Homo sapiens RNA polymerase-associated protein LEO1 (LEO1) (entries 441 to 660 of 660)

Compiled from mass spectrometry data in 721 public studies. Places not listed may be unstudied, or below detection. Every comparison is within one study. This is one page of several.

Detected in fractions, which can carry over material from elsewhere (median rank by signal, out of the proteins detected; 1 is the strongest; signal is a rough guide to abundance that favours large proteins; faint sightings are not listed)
IMR-90 cells, insoluble fraction — rank 960 of 7300 (1 study)
HCT116 cells, nucleus — rank 550 of 2300 (1 study)
HEK293F cells, nucleus — rank 890 of 5100 (1 study)
HEK293 cells, nucleoplasm — rank 810 of 3700 (2 studies, 750 to 870)
Huh7 cells, nucleus — rank 920 of 4200 (1 study)
HEK293 cells, chromatin — rank 980 of 4500 (1 study)
foreskin fibroblasts, nucleus — rank 1100 of 4500 (1 study)
Huh7 cells, cytoplasm — rank 1500 of 5700 (1 study)

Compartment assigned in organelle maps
nucleus — NCI-H1568 cells, NCI-H1975 cells, NCI-H2009 cells, NCI-H727 cells, liver, HEK293 cells, SGBS adipocytes, SGBS preadipocytes
nucleosol — HCC827 cells, MCF7 cells, NCI-H322 cells

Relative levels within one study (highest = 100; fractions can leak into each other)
endometrium cancer cell lines 100, bone cancer cell lines 95, esophagus cancer cell lines 86, prostate cancer cell lines 72, down to thyroid cancer cells 26
MCF7 cells 100, HCC1419 cells 93, T47D cells 89, CAL-51 cells 84, down to SUM149PT cells 57
MDA-MB-453 cells 100, HCC1599 cells 75, HCC2157 cells 46, HCC1937 cells 45, down to MDA-MB-231 cells 29
HEL92.1.7 cells 100, THP-1 cells 98, U-937 cells 97, KG-1a cells 95, down to HL-60 cells 42
induced pluripotent stem cells 100, iPSC-derived endothelial cells 42, HUVEC 16
Hep3B cells 100, HLF cells 84, PH5CH hepatocytes 80, Huh7 cells 75, down to SNU-387 cells 42
Hep3B cells 100, HLF cells 84, PH5CH-LTm cells 80, PH5CH cells 80, down to SNU-387 cells 42
fractions of neural stem cells: nucleus 100, whole 44, cytosol 36
fractions of MDA-MB-231 cells: large extracellular vesicles 100, small extracellular vesicles 94, blebbisomes 18, motile vesicles 6

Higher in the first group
primary human brain astrocytes cultured from healthy cortical tissue | HIV-1 and SARS-CoV-2 co-infection vs mock | 1.3x (n=3)
human HCT116 colorectal cancer cells | CSC-enriched spheroids in serum-free 3D culture vs adherent parental cells in serum-containing medium | 2.7x (n=3)
crude chromatin fraction of human HEK293 cells | heat shock vs control | 4x (n=3)
crude chromatin fraction of human HEK293 cells | heat shock followed by recovery vs control | 2.8x (n=3)
human induced pluripotent stem cells 201B7 vs human dermal fibroblasts HDF1388 in culture | iPSC 201B7 vs parental dermal fibroblasts | 1.8x (n=3)
early-stage non-small cell lung cancer tumours | large cell carcinoma vs adenocarcinoma | 1.3x (n=22)
early-stage non-small cell lung cancer tumours | large cell neuroendocrine carcinoma vs adenocarcinoma | 2x (n=10)
human MCF7 breast cancer cells | long-term estrogen-deprived (LTED) vs parental, both serum-starved and unstimulated | 3.6x (n=3)
human MCF7 breast cancer cells | long-term estrogen-deprived (LTED) cells in their own estrogen-free medium vs parental cells in normal medium | 3.6x (n=3)
human MCF7 breast cancer cells | long-term estrogen deprivation vs parental regular medium | 3.3x (n=3)
human induced pluripotent stem cell-derived retinal pigment epithelium monolayers | 48 h after enzymatic dissociation vs undissociated monolayer | 1.4x (n=3)
human THP-1 cells | Semliki Forest virus infection vs mock | 1.9x (n=4)

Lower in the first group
human A549 lung adenocarcinoma cells pre-treated with interferon alpha | RTCB knockout vs non-targeting control, both pre-treated with interferon alpha | 1.8x (n=4)
human A549 lung adenocarcinoma cells | bleomycin (60 ug/mL, 72 h) vs DMSO control | 1.5x (n=5)
primary B cells isolated from human peripheral blood and cultured | EBV infection (4 days) vs uninfected | 1.3x (n=3)
primary B cells isolated from human peripheral blood and cultured | EBV infection (14 days) vs uninfected | 1.4x (n=3)
human cerebral organoids derived from stem cells | day 120 vs day 0 of differentiation | 1.5x (n=4)
10-week cortical organoids differentiated from human induced pluripotent stem cells vs human induced pluripotent stem cells (UCLiOO017-A-1 line) | cortical organoids (IDMA medium) vs undifferentiated iPSCs | 3.6x (n=3)
10-week cortical organoids differentiated from human induced pluripotent stem cells vs human induced pluripotent stem cells (UCLiOO017-A-1 line) | cortical organoids (BrainPhys medium) vs undifferentiated iPSCs | 6.7x (n=3)
normal human dermal fibroblasts cultured in vitro | conversion into adipocyte-like cells vs non-converted fibroblasts | quantified only in Fibroblasts (n=6)
human HEK293T cells | POMGNT1 knockout vs wild type | 1.6x (n=5)
human HEK293T cells | MG132 vs DMSO in complete medium | 2.2x (n=4)
human HEK293T cells | MG132 vs DMSO in cysteine-free medium | 2x (n=4)
proliferative early-passage human IMR90 lung fibroblasts | Inflachromene (5 days) vs untreated | 1.8x (n=3)
induced hepatocytes differentiated from human iPSCs in culture vs human induced pluripotent stem cells | induced hepatocytes vs iPSCs, both control | 1.8x (n=5)
human hiPSC-derived Ngn2-induced neurons vs human hiPSCs | Ngn2-induced neurons (18 days) vs hiPSCs | 2.4x (n=2)
H9 human embryonic stem cells differentiating into induced neurons by NGN2 induction | day 12 vs day 0 of neuronal differentiation | 1.4x (n=2)
human iPSC-derived cells carrying doxycycline-inducible NGN2, cultured feeder-free | day 7 of neuronal induction vs undifferentiated iPSCs | 1.9x (n=3)
human iPSC-derived cells carrying doxycycline-inducible NGN2, cultured feeder-free | day 14 of neuronal induction vs undifferentiated iPSCs | 2.1x (n=3)
human iPSC-derived cardiomyocytes | day 60 vs day 5 of maturation, wild type | 2.8x (n=3)
human iPSC-derived endothelial cells vs human induced pluripotent stem cells | iPSC-derived endothelial cells (day 21) vs undifferentiated iPSCs | 2.3x (n=3)
human KOLF2.1J iPSCs differentiated into neurons in culture | day 7 of neuronal differentiation vs undifferentiated iPSCs | 1.5x (n=5)
human KOLF2.1J iPSCs differentiated into neurons in culture | day 10 of neuronal differentiation vs undifferentiated iPSCs | 1.7x (n=5)
human KOLF2.1J iPSCs differentiated into neurons in culture | day 14 of neuronal differentiation vs undifferentiated iPSCs | 2.2x (n=5)
human KOLF2.1J iPSCs differentiated into neurons in culture | day 21 of neuronal differentiation vs undifferentiated iPSCs | 2.4x (n=5)
human KOLF2.1J iPSCs differentiated into neurons in culture | day 28 of neuronal differentiation vs undifferentiated iPSCs | 4.8x (n=5)
human iPSC-derived (KOLF2.1J) neurons differentiated for 21 days | H1N1 (MOI 5, 48 h) vs mock infection | 1.6x (n=3)
human Ff-I01 iPSCs differentiated into hepatocyte-like cells in 2D culture | day 21 of differentiation vs day 0 iPSCs | 1.8x (n=3)
human jejunal enteroids derived from adult stem cells | apical-out suspension culture vs Matrigel culture, both in differentiation medium for 6 days | 2.8x (n=4)
NP-40-soluble proteins of human K562 cells | heat shock (0 h recovery) vs mock shock | 1.6x (n=3)
NP-40-soluble proteins of human K562 cells | heat shock (1 h recovery) vs mock shock | 1.3x (n=3)
human K562 chronic myeloid leukemia cells and their imatinib-resistant derivative ImR | imatinib-resistant ImR vs parental K562, both drug-free | 1.3x (n=4)
immortalized human KM155C25 skeletal muscle satellite cells | differentiation day 3 (72 h) vs proliferating myoblasts (day -1) | 1.4x (n=3)
immortalized human KM155C25 skeletal muscle satellite cells | differentiation day 4 (96 h) vs proliferating myoblasts (day -1) | 1.6x (n=3)
human LUHMES cells differentiated towards neurons in culture | day 15 of differentiation vs day 0, wild type | 1.7x (n=3)
human MCF7 breast cancer cells | tamoxifen-resistant (TAMR) vs parental, both serum-starved and unstimulated | 1.5x (n=3)
human MDA-MB-231 breast cancer cells | palbociclib (7 days) vs DMSO, in serum-containing medium | 2x (n=2)
human MDA-MB-231 breast cancer cells | palbociclib (7 days) vs DMSO, serum-free medium for the last 24 h | 1.8x (n=3)
pancreatic cells differentiated in vitro from human embryonic stem cell line HUES8 | day 59 duct-like organoids vs day 13 pancreatic progenitors | 1.4x (n=3)
human PC3 prostate cancer cells vs human RWPE-1 benign prostate epithelial cells | PC3 prostate cancer cells vs benign RWPE-1 cells, both in MEM | 2.1x (n=3)
human ReNcell neural stem cells differentiated into neurons | day 3 vs day 0 of neuronal induction, 2D culture | 1.3x (n=2)
human ReNcell neural stem cells differentiated into neurons | day 8 vs day 0 of neuronal induction, 2D culture | 1.6x (n=2)
human ReNcell neural stem cells differentiated into neurons | day 18 vs day 0 of neuronal induction, 2D culture | 1.8x (n=2)
human ReNcell neural stem cells differentiated into neurons | day 3 vs day 0 of neuronal induction, 3D culture | 1.4x (n=2); this study has 2 more such comparisons
human RPE1 cells arrested in G1 with palbociclib | palbociclib 6 days vs 2 days | 1.4x (n=3)
human SW1222 colorectal cancer cells | acidic pH 6.4 vs pH 7.4, both in hypoxia | 1.5x (n=3)
PMA-differentiated human THP-1 macrophages stimulated with LPS and IFNγ for 3 h | 2-bromopalmitate vs DMSO vehicle | 1.7x (n=3)
PMA-differentiated human THP-1 macrophages vs human THP-1 cells | PMA-differentiated M0 macrophages vs undifferentiated THP-1 monocytes | 1.5x (n=3)
chromatin fraction of human U2OS cells | H2O2 (60 min) vs untreated | 1.6x (n=4)
tissue-engineered human veins | reconditioning with whole blood vs decellularized | 1.4x (n=15)
human WI-38 fibroblast cells | aging vs control | 2.1x

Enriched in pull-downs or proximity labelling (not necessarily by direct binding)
streptavidin pull-downs of biotinylated proteins from human A549 cells expressing BRD9-TurboID vs streptavidin pull-downs of biotinylated proteins from human A549 cells expressing mCherry-TurboID | BRD9-TurboID vs mCherry-TurboID control | quantified only in BRD9 untreated (n=3)
GFP pull-downs from chromatin-enriched fractions of human cells | GFP-ELOF1 pull-down vs GFP alone, after UV | quantified only in ELOF1 UV (n=4)
GFP pull-downs from chromatin-enriched fractions of human cells | mutant GFP-ELOF1 pull-down vs GFP alone, untreated | quantified only in ELOF1 mutant (n=4)
GFP pull-downs from chromatin-enriched fractions of human cells | mutant GFP-ELOF1 pull-down vs GFP alone, after UV | quantified only in ELOF1 mutant UV (n=4)
His-tag pull-downs from cultured human cells | His-VAPA pull-down vs His-GFP alone | 9x (n=4)
anti-FLAG pull-downs from human DU145 cells | SpCas9-Flag pull-down vs negative control pull-down | quantified only in SpCas9-Flag (n=3)
anti-EED pull-downs from human fibroblasts vs anti-IgG pull-downs from human fibroblasts | EED pull-down vs IgG control, cycling cells | 14x (n=3)
BioID streptavidin pull-downs of BirA*-ARGLU1 from human Flp-In T-REx 293 cells vs streptavidin pull-downs of BirA* control from human Flp-In T-REx 293 cells | BirA*-ARGLU1 pull-down vs BirA* alone, both vehicle-treated | 180x (n=2)
streptavidin BioID pull-downs from human HEK293 T-REx Flp-In cells | BirA*-CAPAM pull-down vs BirA* alone | quantified only in CAPAM bait (n=3)
streptavidin BioID pull-downs from human HEK293 T-REx Flp-In cells | BirA*-METTL3 (N-terminal) pull-down vs BirA* alone | 2.2x (n=4)
anti-FLAG pull-downs from human HaCaT keratinocytes expressing FLAG-tagged dengue virus envelope protein | wild-type envelope pull-down vs control pull-down | quantified only in HaCaT WT E (n=3)
anti-FLAG pull-downs from human HaCaT keratinocytes expressing FLAG-tagged dengue virus envelope protein | E273T envelope pull-down vs control pull-down | quantified only in HaCaT E273T (n=3)
streptavidin pull-downs from human HCT116 cells | ZC3H4-TurboID pull-down vs wild-type control pull-down | 4.8x (n=5)
UV-crosslinked human HCT116 cells, RNA-crosslinked proteins released by targeted RNase H digestion | RNase H digestion of 28S rRNA vs no RNase H | 2.2x (n=5)
streptavidin pull-downs of biotinylated proteins from human HEK293 cells expressing BioID2 fusions | nsp1-BioID2 pull-down vs BioID2-HA control pull-down | quantified only in nsp1-BioID2 (n=2)
proximity-labelled proteins in human Flp-In T-REx 293 UPF3B knockout cells | TurboID-UPF3B wild type vs TurboID control | quantified only in UPF3B wild type (n=3)
streptavidin pull-downs from human HEK-293 cells expressing AP-ubiquitin and BirA constructs | BirA-RAD18 vs BirA control, both UV-exposed with biotin | 2.9x (n=3)
human HEK293T cells, nucleus proximity-labeling samples | BmTyr with Cu labeling vs untransfected | 3.6x (n=3)
Strep-Tactin pull-downs from human HEK293T cell lysate | H1.2 pull-down vs empty beads | 160x (n=3)
human 293T cells | organic solvent extraction followed by Ti4+-IMAC capture vs total cell lysate | 18x (n=3)
human 293T cells | organic solvent extraction of cross-linked nucleic acid-protein complexes vs total cell lysate | 3.8x (n=3)
anti-FLAG pull-downs from human HEK293T cells transiently transfected with 3xFLAG constructs | 3xFLAG-DIDO2 ΔN pull-down vs empty vector | 2.3x (n=3)
anti-FLAG pull-downs from human HEK293T cells transiently transfected with 3xFLAG constructs | 3xFLAG-DIDO3 pull-down vs empty vector | 3.2x (n=3)
anti-FLAG pull-downs from human HEK293T cells transiently transfected with 3xFLAG constructs | 3xFLAG-DIDO3 ΔN pull-down vs empty vector | 5.5x (n=3)
anti-FLAG pull-downs from human HEK293T cells transfected with N-terminal Strep-Flag-tagged constructs | CEP70 CC1-2 fragment pull-down vs RAF1 control pull-down | 21x (n=6)
anti-FLAG pull-downs from human HEK293T cells | induced MC089-FLAG pull-down vs empty vector pull-down | 3.2x (n=4)
anti-GFP pull-downs from human HEK293T cells | GFP-PP1-NIPP1 pull-down vs GFP alone | quantified only in GFP-PP1-NIPP1 (n=3)
anti-FLAG/STREP affinity purifications from human HEK293T cells | FLAG-STREP-Elongin-C/MYC-Elongin-B pull-down vs FLAG-STREP empty vector pull-down | quantified only in Elongin-C bait (n=3)
native mononucleosome chromatin immunoprecipitates from human HEK293T cells | VPS72 antibody IP vs GFP antibody IP | quantified only in VPS72 IP (n=2)
RIME pull-downs from human MCF-7 cells | TRIM24 pull-down vs IgG | quantified only in MCF-7 TRIM24 (n=4)
His6-tagged bait pull-downs on m-IMAC columns from human MCF-7 cell lysate | His6-Max pull-down vs His6-GFP control pull-down | 3.7x (n=3, technical repeats)
streptavidin pull-downs of biotinylated proteins from human MRC-5/hTERT lung fibroblasts expressing TurboID fusions | IRF9-TurboID vs TurboID-GFP, both with IFN-α2 for 20 min | quantified only in IRF9 20 min (n=3)
streptavidin pull-downs of biotinylated proteins from human MRC-5/hTERT lung fibroblasts expressing TurboID fusions | IRF9-TurboID vs TurboID-GFP, both with IFN-α2 for 120 min | quantified only in IRF9 120 min (n=3)
streptavidin pull-downs of biotinylated proteins from human RKO cells expressing TurboID-TRIM52 vs streptavidin pull-downs of biotinylated proteins from human RKO cells expressing TurboID-EGFP | TurboID-TRIM52 pull-down vs TurboID-EGFP pull-down, both untreated | 2.2x (n=3)
GFP-Trap pull-downs from human RPE1-hTERT cells expressing GFP-LEO1 | GFP-LEO1 pull-down vs blocked beads, untreated cells | 12000x (n=4)
GFP-Trap pull-downs from human RPE1-hTERT cells expressing GFP-LEO1 | GFP-LEO1 pull-down vs blocked beads, UV-irradiated cells | 11000x (n=4)
BioID proximity-labelled proteins from human T-REx HEK293 cells | NS5 BioID vs negative control | 13x (n=4)
anti-GFP pull-downs from the chromatin-enriched fraction of human U2OS cells expressing GFP-tagged proteins | GFP-CSB pull-down vs GFP-NLS alone | 2.9x (n=3)
anti-HA pull-downs of the chromatin fraction from human U2OS SPT6-AID cells | HA-RPB3 pull-down vs untagged control pull-down | quantified only in HA-RPB3 control (n=3)
anti-FLAG pull-downs from human U2OS cells overexpressing N-terminally FLAG-tagged constructs | FLAG-MRG15 wild type pull-down vs empty vector, no UV | quantified only in WT no UV (n=2)

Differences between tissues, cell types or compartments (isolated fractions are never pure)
Homo sapiens CD4+ T cells | nucleus vs cytosol, resting cells | 8.2x higher (n=3)
Homo sapiens cultured cells | nucleus vs cytoplasm in mock-infected cells | 18x higher (n=4)
Homo sapiens | fibroblasts vs iPSCs | 1.5x lower (n=3)
Homo sapiens foreskin fibroblasts | nuclear vs cytoplasmic fraction, mock-infected | 4.6x higher (n=3)
Homo sapiens HEK293F cells | nuclear fraction vs cytoplasmic fraction | 13x higher (n=4)
human HEK293T cells expressing cleavable epitope-tagged REEP5 | microsomes vs cell lysate | 1.7x lower (n=3)
human HEK293T cells expressing cleavable epitope-tagged SEC61b | microsomes vs cell lysate | 2.3x lower (n=3)
Homo sapiens | HUVECs vs iPSCs | 4.8x lower (n=3)
Homo sapiens | KURAMOCHI vs NIHOVCAR3 cells | 2.4x lower (n=6)
extracellular vesicles from human MDA-MB-231 breast cancer cells | MoVes vs small EVs | 14x lower (n=3)
human neural stem cells | nucleus vs whole cell input | 2.3x higher (n=4)
human neural stem cells | nucleus vs cytosol | 2.8x higher (n=4)

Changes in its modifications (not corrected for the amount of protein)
K377 ubiquitination (GlyGly-Lys) (Q8WVC0): human A549-ACE2 cells | SARS-CoV-2 infection (24 h) vs mock | quantified only in SARS-CoV-2 24 h (n=4)
K413 ubiquitination (GlyGly-Lys) (Q8WVC0): human A549-ACE2 cells | SARS-CoV-2 infection (24 h) vs mock | 3x higher (n=4)
K415 ubiquitination (GlyGly-Lys) (Q8WVC0): human A549-ACE2 cells | SARS-CoV-2 infection (24 h) vs mock | 3.8x higher (n=4)
K486 ubiquitination (GlyGly-Lys) (Q8WVC0): human A549-ACE2 cells | SARS-CoV-2 infection (24 h) vs mock | 2.2x higher (n=4)
S14 phosphorylation (Q8WVC0): human RPE1 epithelial cells | DYRK1B-SFB overexpression (doxycycline, 36 h) vs DYRK1B control line | 1.5x lower (n=2)
S140 phosphorylation (Q8WVC0): human retinal pigment epithelial cells | USP7 inhibitor (2 h) vs untreated | 1.3x lower (n=3)
S140 phosphorylation (Q8WVC0): human retinal pigment epithelial cells | USP7 inhibitor (4 h) vs untreated | 1.4x lower (n=2)
S140 phosphorylation (Q8WVC0): human retinal pigment epithelial cells | okadaic acid vs untreated | 1.6x lower (n=3)
S151 phosphorylation (Q8WVC0): human MCF7 breast cancer cells | long-term estrogen-deprived (LTED) vs parental, both serum-starved and unstimulated | 6.3x higher (n=3)
S151 and/or S154 phosphorylation (Q8WVC0): human SW-480 colorectal adenocarcinoma cells | LB-100 (4 µM, 12 h) vs untreated | 2x lower (n=4)
S154 phosphorylation (Q8WVC0): human MCF7 breast cancer cells | long-term estrogen-deprived (LTED) vs parental, both serum-starved and unstimulated | 6.5x higher (n=3)
S162 phosphorylation (Q8WVC0): human 59M ovarian cancer cells | CT45 siRNA vs control siRNA, untreated | 1.6x lower (n=4)
S162 phosphorylation (Q8WVC0): human Jurkat T cells | activation for 6 h vs unstimulated | 1.8x lower (n=3)
S162 phosphorylation (Q8WVC0): human MIA PaCa-2 pancreatic cancer cells | MRTX1257 (24 h) vs DMSO | 1.8x higher (n=4)
S162 phosphorylation (Q8WVC0): human retinal pigment epithelial cells | okadaic acid vs untreated | 1.4x lower (n=3)
S162 phosphorylation (Q8WVC0): human pluripotent stem cells differentiating into cerebral organoids | 8 days vs 0 min of differentiation | 1.3x higher (n=4)
S162 phosphorylation (Q8WVC0): human SW837 colorectal cancer cells | MRTX1257 (24 h) vs DMSO | 1.8x higher (n=4)
S162 phosphorylation (Q8WVC0): human SW837 colorectal cancer cells | MRTX1257 (72 h) vs DMSO | 2.4x higher (n=4)
S171 phosphorylation (Q8WVC0): human pluripotent stem cells differentiating into cerebral organoids | 8 days vs 0 min of differentiation | 1.5x higher (n=4)
S171 phosphorylation (Q8WVC0): human SW837 colorectal cancer cells | MRTX1257 (24 h) vs DMSO | 1.7x higher (n=4)
S171 and/or S179 phosphorylation (Q8WVC0): human retinal pigment epithelial cells | okadaic acid vs untreated | 1.5x lower (n=3)
S171 and/or S179 phosphorylation (Q8WVC0): human RPE1 epithelial cells | DYRK1B-SFB overexpression (doxycycline, 36 h) vs DYRK1B control line | 1.4x lower (n=2)
S171 and/or S179 phosphorylation (Q8WVC0): human SW-480 colorectal adenocarcinoma cells | LB-100 (4 µM, 12 h) vs untreated | 1.6x lower (n=4)
S179 phosphorylation (Q8WVC0): human skin-derived mast cells cultured from skin | SCF (30 min) vs untreated | 2.4x higher (n=3)
S179 phosphorylation (Q8WVC0): human skin-derived mast cells cultured from foreskin tissue | SCF (30 min) vs untreated | 2.4x higher (n=3)
S179 phosphorylation (Q8WVC0): human pluripotent stem cells differentiating into cerebral organoids | 4 days vs 0 min of differentiation | 1.5x higher (n=4)
S197 phosphorylation (Q8WVC0): human SW-480 colorectal adenocarcinoma cells | LB-100 (4 µM, 12 h) vs untreated | 1.5x lower (n=4)
S205 phosphorylation (Q8WVC0): human Jurkat T cells | activation for 6 h vs unstimulated | 1.7x lower (n=3)
S205 phosphorylation (Q8WVC0): human MIA PaCa-2 pancreatic cancer cells | MRTX1257 (24 h) vs DMSO | 1.4x lower (n=4)
S205 phosphorylation (Q8WVC0): human pluripotent stem cells differentiating into cerebral organoids | 8 days vs 0 min of differentiation | 1.5x higher (n=4)
S212 phosphorylation (Q8WVC0): human MCF7 breast cancer cells | long-term estrogen-deprived (LTED) vs parental, both serum-starved and unstimulated | 8.9x higher (n=3)
S212 phosphorylation (Q8WVC0): human MIA PaCa-2 pancreatic cancer cells | MRTX1257 (24 h) vs DMSO | 1.9x higher (n=4)
S220 phosphorylation (Q8WVC0): human NCI-H358 lung cancer cells | MRTX1257 (72 h) vs DMSO | 2.2x higher (n=4)
S220 phosphorylation (Q8WVC0): human MCF7 breast cancer cells | long-term estrogen-deprived (LTED) vs parental, both serum-starved and unstimulated | 8.1x higher (n=3)
S220 phosphorylation (Q8WVC0): human MIA PaCa-2 pancreatic cancer cells | MRTX1257 (24 h) vs DMSO | 2.4x higher (n=4)
S220 phosphorylation (Q8WVC0): human PANC-1 pancreatic carcinoma cells | vvDD-IL2 vaccinia virus infection vs mock | 1.3x higher (n=4)
S220 phosphorylation (Q8WVC0): human SW837 colorectal cancer cells | MRTX1257 (24 h) vs DMSO | 2.3x higher (n=4)
S229 phosphorylation (Q8WVC0): human MIA PaCa-2 pancreatic cancer cells | MRTX1257 (24 h) vs DMSO | 1.5x higher (n=4)
S246 and/or S254 and/or S261 phosphorylation (Q8WVC0): human MCF7 breast cancer cells | long-term estrogen-deprived (LTED) vs parental, both serum-starved and unstimulated | 5.9x higher (n=3)
S277 phosphorylation (Q8WVC0): human HCT116 cells | Salmonella infection (30 min) vs uninfected | 1.6x higher (n=3)
S277 phosphorylation (Q8WVC0): human HCT116 cells | Salmonella infection (2 h) vs uninfected | 1.7x higher (n=3)
S277 phosphorylation (Q8WVC0): human MIA PaCa-2 pancreatic cancer cells | MRTX1257 (24 h) vs DMSO | 1.5x higher (n=4)
S277 phosphorylation (Q8WVC0): human OVCAR5 ovarian cancer cells | cisplatin for 24 h vs untreated, V5 control cells | 3.6x higher (n=4)
S277 phosphorylation (Q8WVC0): human OVCAR5 ovarian cancer cells | cisplatin for 24 h vs untreated, V5-CT45 cells | 4.3x higher (n=4)
S277 phosphorylation (Q8WVC0): human SW-480 colorectal adenocarcinoma cells | LB-100 (4 µM, 12 h) vs untreated | 1.8x lower (n=4)
S277 and/or S279 phosphorylation (Q8WVC0): human 59M ovarian cancer cells | CT45 siRNA vs control siRNA, untreated | 1.5x higher (n=4)
S277 and/or S279 phosphorylation (Q8WVC0): human A549-ACE2 cells | SARS-CoV-2 infection (24 h) vs mock | 2.6x higher (n=3)
S279 phosphorylation (Q8WVC0): human SW-480 colorectal adenocarcinoma cells | LB-100 (4 µM, 12 h) vs untreated | 1.7x lower (n=4)
S279 phosphorylation (Q8WVC0): human U937 cells (control clones) | TNF plus Smac mimetic plus IDN-6556 vs TNF plus Smac mimetic (3 h) | 2x lower (n=7)
S294 and/or S300 phosphorylation (Q8WVC0): human SW-480 colorectal adenocarcinoma cells | LB-100 (4 µM, 12 h) vs untreated | 2.5x lower (n=4)
S296 phosphorylation (Q8WVC0): human MIA PaCa-2 pancreatic cancer cells | MRTX1257 (24 h) vs DMSO | 1.4x higher (n=4)
S296 phosphorylation (Q8WVC0): human SW-480 colorectal adenocarcinoma cells | LB-100 (4 µM, 12 h) vs untreated | 1.7x lower (n=4)
S296 phosphorylation (Q8WVC0): human SW837 colorectal cancer cells | MRTX1257 (24 h) vs DMSO | 3x higher (n=4)
S296 phosphorylation (Q8WVC0): human SW837 colorectal cancer cells | MRTX1257 (72 h) vs DMSO | 3.9x higher (n=4)
S300 phosphorylation (Q8WVC0): human MIA PaCa-2 pancreatic cancer cells | MRTX1257 (24 h) vs DMSO | 2.2x higher (n=4)
S53 phosphorylation (Q8WVC0): human PANC-1 pancreatic carcinoma cells | vvDD-IL2 vaccinia virus infection vs mock | 1.3x higher (n=4)
S607 and/or S608 and/or S610 phosphorylation (Q8WVC0): human SW-480 colorectal adenocarcinoma cells | LB-100 (4 µM, 12 h) vs untreated | 1.7x lower (n=4)
S608 phosphorylation (Q8WVC0): human MCF7 breast cancer cells | long-term estrogen-deprived (LTED) vs parental, both serum-starved and unstimulated | 11x higher (n=3)
S608 phosphorylation (Q8WVC0): human MIA PaCa-2 pancreatic cancer cells | MRTX1257 (24 h) vs DMSO | 2.8x higher (n=4)
S610 phosphorylation (Q8WVC0): human SW837 colorectal cancer cells | MRTX1257 (72 h) vs DMSO | 6x higher (n=4)
S614 phosphorylation (Q8WVC0): human SW837 colorectal cancer cells | MRTX1257 (72 h) vs DMSO | 8.5x higher (n=4)
S630 phosphorylation (Q8WVC0): human HepG2 cells | 10% serum (10 min) vs untreated | 19x lower (n=4)
S630 phosphorylation (Q8WVC0): human MCF7 breast cancer cells | long-term estrogen-deprived (LTED) vs parental, both serum-starved and unstimulated | 2.7x higher (n=3)
S630 phosphorylation (Q8WVC0): human ML-1 cells | 10% serum (10 min) vs untreated | 6.9x lower (n=4)
S630 phosphorylation (Q8WVC0): human OVCAR5 ovarian cancer cells | cisplatin for 24 h vs untreated, V5 control cells | 1.7x higher (n=4)
S630 phosphorylation (Q8WVC0): human retinal pigment epithelial cells | okadaic acid vs untreated | 1.4x lower (n=3)
S630 phosphorylation (Q8WVC0): human RPE-1 retinal pigment epithelial cells | DYRK1A(WT)-SFB overexpression vs parental | 3.1x lower (n=4)
S630 phosphorylation (Q8WVC0): human RPE-1 retinal pigment epithelial cells | kinase-dead DYRK1A(K188R)-SFB vs wild-type DYRK1A-SFB overexpression | 2.9x higher (n=4)
S658 phosphorylation (Q8WVC0): human MCF7 breast cancer cells | long-term estrogen-deprived (LTED) vs parental, both serum-starved and unstimulated | 4x higher (n=3)
S658 phosphorylation (Q8WVC0): human MCF7 breast cancer cells | long-term estrogen-deprived (LTED) cells in their own estrogen-free medium vs parental cells in normal medium | 3.6x higher (n=3)
S658 phosphorylation (Q8WVC0): human retinal pigment epithelial cells | okadaic acid vs untreated | 1.4x lower (n=3)
S658 phosphorylation (Q8WVC0): differentiated human SGBS adipocytes at day 12 | 2 µM rosiglitazone vs solvent control | 1.6x higher (n=4)
S658 phosphorylation (Q8WVC0): differentiated human SGBS adipocytes at day 12 vs human SGBS preadipocytes | differentiated adipocytes (solvent) vs preadipocytes | 3.5x lower (n=4)
S658 phosphorylation (Q8WVC0): human SW-480 colorectal adenocarcinoma cells | LB-100 (4 µM, 12 h) vs untreated | 2x lower (n=4)
S658 phosphorylation (Q8WVC0): human SW837 colorectal cancer cells | MRTX1257 (72 h) vs DMSO | 2x lower (n=4)
S66 phosphorylation (Q8WVC0): human 5637 bladder cancer cells | hypoxia and glucose deprivation vs normoxia and glucose-replete | 2.6x lower (n=3)
S66 phosphorylation (Q8WVC0): human MCF7 breast cancer cells | long-term estrogen-deprived (LTED) vs parental, both serum-starved and unstimulated | 19x higher (n=3)
S66 phosphorylation (Q8WVC0): human MCF7 breast cancer cells | long-term estrogen-deprived (LTED) cells in their own estrogen-free medium vs parental cells in normal medium | 14x higher (n=3)
S66 phosphorylation (Q8WVC0): differentiated human SGBS adipocytes at day 12 | 2 µM rosiglitazone vs solvent control | 2.6x higher (n=4)
T188 phosphorylation (Q8WVC0): human SW-480 colorectal adenocarcinoma cells | LB-100 (4 µM, 12 h) vs untreated | 1.5x lower (n=4)
T302 phosphorylation (Q8WVC0): human SW837 colorectal cancer cells | MRTX1257 (72 h) vs DMSO | 6.1x higher (n=4)
T629 phosphorylation (Q8WVC0): human MCF7 breast cancer cells | long-term estrogen-deprived (LTED) vs parental, both serum-starved and unstimulated | 5.1x higher (n=3)
T629 phosphorylation (Q8WVC0): human OVCAR5 ovarian cancer cells | cisplatin for 24 h vs untreated, V5 control cells | 5.1x higher (n=4)
T629 phosphorylation (Q8WVC0): human OVCAR5 ovarian cancer cells | cisplatin for 24 h vs untreated, V5-CT45 cells | 5.7x higher (n=4)
T629 phosphorylation (Q8WVC0): human retinal pigment epithelial cells | okadaic acid vs untreated | 1.4x lower (n=3)
T629 phosphorylation (Q8WVC0): differentiated human SGBS adipocytes at day 12 | 2 µM rosiglitazone vs solvent control | 1.6x lower (n=4)
T629 and/or S637 phosphorylation (Q8WVC0): human RPE-1 retinal pigment epithelial cells | DYRK1A(WT)-SFB overexpression vs parental | 5.8x lower (n=4)
T629 and/or S637 phosphorylation (Q8WVC0): human RPE-1 retinal pigment epithelial cells | kinase-dead DYRK1A(K188R)-SFB vs wild-type DYRK1A-SFB overexpression | 5.7x higher (n=4)